# Rab14 (Ras-related protein Rab-14), Mus musculus (entries 1 to 267 of 535)

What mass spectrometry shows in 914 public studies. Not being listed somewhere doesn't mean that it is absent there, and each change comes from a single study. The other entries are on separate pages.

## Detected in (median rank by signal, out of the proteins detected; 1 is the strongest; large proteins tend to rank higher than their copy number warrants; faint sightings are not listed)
- intestinal epithelial cells | no. 42 of 7300 (1 study)
- spinal cord macrophages | no. 88 of 8400 (1 study)
- alveolar macrophages | no. 82 of 4000 (1 study)
- hepatoma cells | no. 120 of 8600 (1 study)
- germinal vesicle oocytes | no. 80 of 3800 (2 studies, 69 to 91)
- metaphase II oocytes | no. 63 of 1600 (1 study)
- blood myeloid cells | no. 140 of 6000 (1 study)
- hippocampal graft (Homo sapiens with Mus musculus) | no. 160 of 7600 (1 study)
- 2-cell embryo | no. 84 of 1800 (2 studies, 60 to 110)
- mini-oocytes | no. 170 of 6000 (1 study)
- peritoneal macrophages | no. 180 of 6800 (1 study)
- bone marrow-derived dendritic cells | no. 120 of 2900 (2 studies, 110 to 140)
- liver-recruited macrophages | no. 160 of 4600 (1 study)
- 8-cell embryo | no. 100 of 1900 (4 studies, 61 to 200)
- 1-cell embryo | no. 110 of 2000 (2 studies, 64 to 160)
- morula | no. 120 of 2400 (4 studies, 58 to 240)
- full-grown oocytes | no. 140 of 3200 (2 studies, 64 to 220)
- brainstem | no. 180 of 5000 (2 studies, 68 to 290)
- late 2-cell embryo | no. 190 of 5200 (2 studies, 160 to 210)
- 4-cell embryo | no. 110 of 1700 (4 studies, 57 to 220)
- late 1-cell embryo | no. 200 of 5200 (2 studies, 160 to 230)
- tenocytes | no. 210 of 6200 (1 study)
- glomerular endothelial cells | no. 170 of 4000 (1 study)
- cortex | no. 140 of 2500 (5 studies, 62 to 600)
- Hoxb8-derived neutrophils | no. 180 of 3900 (1 study)
- cultured microglia | no. 250 of 7000 (1 study)
- MII oocytes | no. 180 of 3800 (4 studies, 130 to 220)
- pancreatic cancer organoids | no. 210 of 5100 (1 study)
- microglia | no. 250 of 5600 (10 studies, middle half 210 to 320)
- dorsal root ganglion macrophages | no. 150 of 1900 (1 study)
- blastocyst | no. 230 of 4200 (5 studies, 90 to 410)
- mast cells | no. 290 of 6600 (1 study)
- mixed forebrain culture | no. 210 of 3300 (1 study)
- MIN6 cells | no. 280 of 5600 (2 studies, 71 to 480)
- pancreatic cancer cells | no. 340 of 7100 (1 study)
- primary neurons | no. 290 of 5000 (2 studies, 250 to 330)
- Hoxb8-derived macrophages | no. 300 of 5100 (2 studies, 270 to 330)
- splenic red pulp macrophages | no. 360 of 6400 (1 study)
- glomeruli | no. 440 of 9700 (1 study)
- osteoclasts | no. 260 of 3400 (1 study)
- oocytes | no. 200 of 2000 (8 studies, middle half 150 to 460)
- bone marrow-derived macrophages (Mus musculus with Mycobacterium avium) | no. 210 of 2100 (1 study)
- forebrain | no. 320 of 4700 (2 studies, 270 to 360)
- kidney glomerulus | no. 440 of 8800 (1 study)
- stomach | no. 420 of 7700 (3 studies, 88 to 650)
- bone marrow-derived dendritic cells (Mus musculus with Murine coronavirus) | no. 240 of 2600 (1 study)
- small cell lung cancer cells | no. 370 of 5700 (1 study)
- gonadal white adipocytes | no. 420 of 7600 (1 study)
- corpus callosum | no. 350 of 5100 (2 studies, 310 to 380)
- brain endothelial cells | no. 270 of 3100 (7 studies, 170 to 450)
- hippocampal neurons | no. 420 of 7300 (2 studies, 370 to 470)
- macrophages | no. 360 of 5500 (2 studies, 290 to 440)
- IMG microglial cells | no. 430 of 7700 (2 studies, 240 to 620)
- Hoxb8 progenitor cells | no. 340 of 4800 (1 study)
- cortical GFP-negative cells | no. 310 of 3900 (2 studies, 280 to 340)
- preosteoclasts | no. 370 of 5600 (1 study)
- oocytes and preimplantation embryos | no. 260 of 2600 (1 study)
- frontal cortex | no. 330 of 4200 (3 studies, 130 to 400)
- nucleus pulposus | no. 340 of 4300 (1 study)
- sperm | no. 340 of 4200 (3 studies, 330 to 510)
- mesangial cells | no. 320 of 3500 (1 study)
- Paneth cells (Mus musculus with Salmonella enterica) | no. 360 of 4600 (1 study)
- PMJ2-R cells | no. 100 of 370 (1 study)
- cerebral cortex | no. 360 of 4400 (16 studies, middle half 330 to 540)
- lymph node fibroblastic reticular cells | no. 290 of 2800 (1 study)
- liver endothelial cells | no. 360 of 4100 (1 study)
- RAW264.7 cells (Mus musculus with Streptococcus suis) | no. 300 of 2800 (1 study)
- B cells | no. 440 of 6000 (3 studies, 430 to 2400)
- astrocytes | no. 470 of 6800 (2 studies, 370 to 560)
- J774A.1 cells | no. 440 of 5900 (1 study)
- circle of Willis | no. 360 of 4000 (1 study)
- dorsal root ganglion | no. 510 of 7900 (3 studies, 500 to 700)
- striatum | no. 400 of 4700 (11 studies, middle half 360 to 490)
- hippocampus | no. 370 of 4100 (46 studies, middle half 290 to 450)
- Paneth cells | no. 390 of 4600 (1 study)
- bone marrow-derived macrophages | no. 350 of 3600 (13 studies, middle half 230 to 540)
- peritoneal exudate cells | no. 410 of 4700 (1 study)
- Y1 cells | no. 340 of 3400 (1 study)
- cancer-associated fibroblasts | no. 440 of 5500 (1 study)
- gastric epithelial cells | no. 400 of 4400 (1 study)
- medial forebrain bundle | no. 240 of 1500 (1 study)
- cortical cultures (Mus musculus with Human alphaherpesvirus 1) | no. 400 of 4100 (1 study)
- hematopoietic progenitor cells | no. 510 of 6600 (1 study)
- bone marrow inflammatory monocytes | no. 510 of 6700 (1 study)
- bone marrow neutrophils | no. 380 of 3700 (4 studies, 52 to 690)
- cortical cultures | no. 410 of 4200 (1 study)
- glomerulus | no. 410 of 4200 (5 studies, 140 to 1300)
- midbrain | no. 450 of 5100 (1 study)
- caudate putamen | no. 240 of 1500 (1 study)
- brain | no. 420 of 4400 (48 studies, middle half 330 to 560)
- BV-2 cells | no. 500 of 6000 (5 studies, 320 to 750)
- Hepa 1-6 cells | no. 510 of 6100 (2 studies, 200 to 810)
- inhibitory forebrain neurons | no. 400 of 3800 (1 study)
- olfactory bulb | no. 400 of 3600 (3 studies, 360 to 810)
- kidney abscess (Mus musculus with Staphylococcus aureus) | no. 300 of 2100 (1 study)
- MutuDC cells | no. 530 of 6400 (1 study)
- cerebellum | no. 400 of 3600 (11 studies, middle half 320 to 510)
- spleen B cells | no. 510 of 5900 (2 studies, 490 to 530)
- MPC3 cells | no. 340 of 2500 (1 study)
- cortico-hippocampal neurons | no. 410 of 3800 (1 study)
- lung | no. 480 of 5000 (21 studies, middle half 380 to 680)
- liver sinusoidal endothelial cells | no. 550 of 6500 (1 study)
- ventral mesencephalon | no. 260 of 1500 (1 study)
- colon epithelium (Mus musculus with Citrobacter rodentium) | no. 540 of 6300 (1 study)
- neural retina | no. 540 of 6200 (2 studies, 520 to 560)
- pericytes | no. 490 of 5000 (1 study)
- retina | no. 380 of 3100 (15 studies, middle half 270 to 430)
- cultured hippocampal neurons | no. 460 of 4400 (1 study)
- colon epithelial cells | no. 480 of 4700 (5 studies, 220 to 550)
- natural killer cells | no. 470 of 4600 (2 studies, 360 to 580)
- cortical neurons (Mus musculus with West Nile virus) | no. 490 of 4800 (1 study)
- paw skin | no. 600 of 6900 (2 studies, 520 to 670)
- distal colon | no. 550 of 6000 (1 study)
- cortical neurons | no. 500 of 4900 (9 studies, middle half 290 to 600)
- abscess interface (Mus musculus with Staphylococcus aureus) | no. 340 of 2200 (1 study)
- 3T3-L1 adipocytes | no. 390 of 3000 (1 study)
- fetal liver HSPCs | no. 440 of 3800 (1 study)
- bone marrow monocytes | no. 460 of 4100 (1 study)
- right atrium | no. 540 of 5500 (2 studies, 520 to 560)
- AML cells | no. 550 of 5600 (1 study)
- spermatocytes | no. 610 of 7000 (1 study)
- kidney tubules | no. 570 of 6100 (2 studies, 440 to 700)
- ventral tegmental area | no. 420 of 3200 (1 study)
- thalamus | no. 530 of 5200 (2 studies, 220 to 840)
- peritoneal mast cells | no. 510 of 4700 (1 study)
- BMA3.1A7 cells | no. 560 of 5500 (1 study)
- medial prefrontal cortex | no. 370 of 2400 (1 study)
- spleen | no. 580 of 6100 (13 studies, middle half 470 to 620)
- proximal colon | no. 580 of 5900 (1 study)
- hippocampal CA pyramidal cell layer | no. 460 of 3800 (1 study)
- lung neutrophils | no. 480 of 4000 (2 studies, 280 to 680)
- activated B cells | no. 670 of 7800 (2 studies, 560 to 780)
- prefrontal cortex | no. 570 of 5600 (4 studies, 270 to 1000)
- cortical astrocytes | no. 620 of 6500 (1 study)
- suprachiasmatic nucleus | no. 300 of 1500 (1 study)
- pancreatic islets | no. 580 of 5700 (6 studies, 280 to 710)
- dentate gyrus granule cell layer | no. 470 of 3700 (1 study)
- nucleus accumbens | no. 320 of 1700 (4 studies, 220 to 490)
- thoracic aorta | no. 520 of 4400 (2 studies, 320 to 720)
- kidney | no. 540 of 4800 (28 studies, middle half 410 to 750)
- hypothalamus | no. 490 of 3900 (9 studies, middle half 330 to 520)
- left atrium | no. 570 of 5300 (2 studies, 540 to 600)
- AML12 cells | no. 500 of 4100 (3 studies, 410 to 1400)
- trachea | no. 280 of 1300 (1 study)
- skin | no. 410 of 2600 (4 studies, 320 to 600)
- fibroblasts | no. 650 of 6400 (2 studies, 640 to 660)
- pulmonary artery smooth muscle cells | no. 380 of 2200 (1 study)
- lung adenocarcinoma cells | no. 610 of 5500 (1 study)
- bEnd.3 cells | no. 610 of 5300 (2 studies, 490 to 720)
- N9 microglia | no. 660 of 6300 (1 study)
- thymus | no. 740 of 7800 (3 studies, 720 to 970)
- back skin | no. 500 of 3600 (1 study)
- hematopoietic stem cells | no. 600 of 5100 (2 studies, 380 to 810)
- TtT/GF cells | no. 380 of 2000 (1 study)
- RAW264.7 cells | no. 530 of 3800 (6 studies, 240 to 780)
- GT1-7 cells | no. 530 of 3700 (1 study)
- superior mesenteric artery | no. 430 of 2400 (1 study)
- pancreas | no. 610 of 4800 (4 studies, 230 to 670)
- tear fluid | no. 320 of 1300 (2 studies, 180 to 460)
- adipose tissue | no. 720 of 6500 (1 study)
- lung tumor | no. 630 of 5000 (2 studies, 620 to 640)
- subcutaneous white adipose tissue | no. 690 of 6100 (3 studies, 560 to 1900)
- kidney cortex | no. 380 of 1800 (1 study)
- ovary | no. 740 of 6900 (2 studies, 720 to 760)
- dentate gyrus | no. 560 of 3800 (2 studies, 450 to 670)
- cardiac outflow tract | no. 720 of 6200 (1 study)
- leukemia stem cells | no. 710 of 6100 (2 studies, 550 to 870)
- aorta | no. 480 of 2800 (6 studies, 130 to 960)
- gonadal adipose tissue | no. 740 of 6400 (1 study)
- round spermatids | no. 720 of 6100 (2 studies, 680 to 770)
- seminal vesicle | no. 220 of 560 (1 study)
- testis | no. 660 of 5200 (9 studies, middle half 400 to 1100)
- cecal submucosal edema | no. 420 of 2100 (1 study)
- Neuro-2a cells | no. 670 of 5200 (4 studies, 380 to 850)
- sciatic nerve | no. 700 of 5500 (6 studies, 470 to 1200)
- motor cortex | no. 430 of 2100 (1 study)
- embryonic cerebral cortex | no. 740 of 6200 (2 studies, 480 to 1000)
- large intestine | no. 810 of 7300 (1 study)
- embryonic fibroblasts | no. 660 of 4800 (26 studies, middle half 450 to 820)
- blood basophils | no. 580 of 3700 (1 study)
- intestinal crypt (Paneth cell-enriched) | no. 300 of 1000 (1 study)
- NIH-3T3 cells | no. 640 of 4600 (8 studies, middle half 570 to 1000)
- pre-B cells | no. 520 of 3000 (2 studies, 460 to 590)
- forepaw | no. 570 of 3500 (1 study)
- calvarial osteoblasts | no. 670 of 4800 (1 study)
- hepatocytes | no. 610 of 3900 (5 studies, 230 to 1700)
- subcutaneous adipose tissue | no. 770 of 6200 (2 studies, 560 to 970)
- small intestine | no. 760 of 6000 (2 studies, 730 to 780)
- B16-F10 cells | no. 840 of 7400 (1 study)
- MEF cells | no. 700 of 5100 (1 study)
- neuroblastoma tumor | no. 900 of 8200 (2 studies, 690 to 1100)
- embryo | no. 730 of 5400 (2 studies, 320 to 1100)
- lens | no. 550 of 3100 (2 studies, 530 to 580)
- colon enterocytes | no. 390 of 1500 (1 study)
- epididymal white adipose tissue | no. 700 of 4800 (5 studies, 530 to 1500)
- spinal cord stem cell cultures | no. 710 of 4900 (1 study)
- EpH4 cells | no. 430 of 1800 (1 study)
- CD4+ T cells | no. 790 of 6100 (9 studies, middle half 770 to 920)
- kidney (Mus musculus with Mouse kidney parvovirus) | no. 470 of 2100 (1 study)
- cortical thymic epithelial cells | no. 560 of 2900 (1 study)
- visceral adipose tissue | no. 820 of 6300 (2 studies, 480 to 1100)
- colon absorptive progenitor cells | no. 420 of 1600 (1 study)
- intestine | no. 800 of 6000 (4 studies, 740 to 1000)
- lymph node T cells | no. 860 of 7000 (1 study)
- alveolar type 2 cells | no. 640 of 3700 (1 study)
- lung fibroblasts | no. 880 of 7100 (1 study)
- lung tumor-derived cells | no. 440 of 1800 (1 study)
- skeletal muscle fibers | no. 450 of 1800 (1 study)
- Pfa1 cells | no. 670 of 4100 (1 study)
- lens fiber cells | no. 500 of 2300 (1 study)
- colon | no. 610 of 3300 (12 studies, middle half 540 to 840)
- C2C12 myotubes | no. 640 of 3700 (4 studies, 360 to 1400)
- spinal cord neural stem cells | no. 780 of 5400 (1 study)
- back skin dermis | no. 460 of 1900 (1 study)
- ear dermis | no. 480 of 2000 (1 study)
- ileum | no. 430 of 1600 (3 studies, 260 to 550)
- head | no. 820 of 5800 (1 study)
- Hoxb8-FL cells | no. 550 of 2600 (1 study)
- left ventricle | no. 740 of 4700 (6 studies, 530 to 1100)
- mIMCD-3 cells | no. 770 of 5100 (2 studies, 660 to 880)
- right ventricle | no. 750 of 4800 (4 studies, 550 to 810)
- posterior presomitic mesoderm | no. 930 of 7400 (1 study)
- aortic root | no. 540 of 2400 (1 study)
- intestinal organoids | no. 740 of 4600 (3 studies, 630 to 1200)
- anterior presomitic mesoderm | no. 950 of 7500 (1 study)
- CT26 cells | no. 510 of 2100 (1 study)
- kidney medullary cells | no. 730 of 4200 (1 study)
- brown adipose tissue | no. 690 of 3800 (12 studies, middle half 620 to 880)
- neural stem cells | no. 710 of 4000 (3 studies, 460 to 980)
- peripheral nerve | no. 610 of 2900 (1 study)
- somites | no. 980 of 7500 (1 study)
- immortalized macrophages | no. 670 of 3400 (2 studies, 330 to 1000)
- CD8+ T cells | no. 930 of 6500 (15 studies, middle half 840 to 1200)
- blood progenitor cells | no. 1100 of 8300 (1 study)
- lung endothelial cells | no. 350 of 900 (1 study)
- primary myoblasts | no. 830 of 5000 (2 studies, 620 to 1000)
- bone marrow | no. 790 of 4400 (4 studies, 730 to 950)
- calvaria | no. 800 of 4600 (1 study)
- C2C12 cells | no. 920 of 6100 (2 studies, 890 to 960)
- cornea | no. 380 of 1000 (2 studies, 260 to 500)
- cytotoxic T cells | no. 970 of 6600 (5 studies, 880 to 1100)
- forearm bone | no. 960 of 6400 (1 study)
- ileum (Mus musculus with Schistosoma mansoni) | no. 390 of 1100 (1 study)
- liver | no. 810 of 4500 (93 studies, middle half 660 to 950)
- B16 cells | no. 900 of 5600 (1 study)
- small intestine epithelium | no. 790 of 4200 (2 studies, 710 to 870)
- femur | no. 960 of 6200 (1 study)
- T-cell blasts | no. 780 of 4100 (1 study)
- soleus muscle | no. 790 of 4200 (7 studies, 670 to 1200)
- colon secretory progenitor cells | no. 410 of 1100 (1 study)
- synovial fluid | no. 540 of 2000 (1 study)
- heart infarct border zone | no. 660 of 2900 (1 study)
- LM3 cells | no. 940 of 5800 (1 study)
- cerebral microvessels | no. 600 of 2300 (1 study)
- marginal zone B cells | no. 880 of 4900 (1 study)
- hippocampal slice culture | no. 530 of 1800 (1 study)
- splenic marginal zone B cells | no. 880 of 4900 (1 study)
- podocytes | no. 930 of 5500 (2 studies, 260 to 1600)
- cardiac endothelial cells | no. 580 of 2100 (1 study)
- spinal cord | no. 730 of 3300 (5 studies, 320 to 1100)
- colon crypt stem cells | no. 510 of 1600 (1 study)
- submandibular gland | no. 800 of 3900 (1 study)
- bone marrow pro/pre-B cells | no. 840 of 4200 (1 study)
- intestinal villus | no. 420 of 1000 (1 study)
- Pfa1 embryonic fibroblasts | no. 580 of 1900 (1 study)
- diaphragm | no. 1100 of 6100 (1 study)
- periodontal ligament | no. 300 of 500 (1 study)